**Protein disulfide-isomerase (A0A0K8R3S4) in Ixodes ricinus**

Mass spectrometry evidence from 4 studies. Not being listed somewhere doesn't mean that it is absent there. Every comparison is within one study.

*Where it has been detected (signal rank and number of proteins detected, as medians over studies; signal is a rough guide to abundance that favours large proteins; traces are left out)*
midgut	#140 of 820 (3 studies, 140 to 170)
eggs	#140 of 210 (1 study)

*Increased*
midgut of Ixodes ricinus nymphs; two days of feeding vs unfed: 3x (n=3)
midgut of Ixodes ricinus nymphs; fully fed vs unfed: 5.3x (n=3)
midgut of adult female Ixodes ricinus ticks; 3 days of feeding vs unfed: 2.9x (n=3)
midgut of adult female Ixodes ricinus ticks; 5 days of feeding vs unfed: 4.1x (n=3)
midgut of adult female Ixodes ricinus ticks; 4 days after detachment vs unfed: 3.7x (n=3)
midgut of adult female Ixodes ricinus ticks; 6 days after detachment vs unfed: 2.6x (n=3)
midgut of adult female Ixodes ricinus ticks; 11 days after detachment vs unfed: 3.8x (n=3)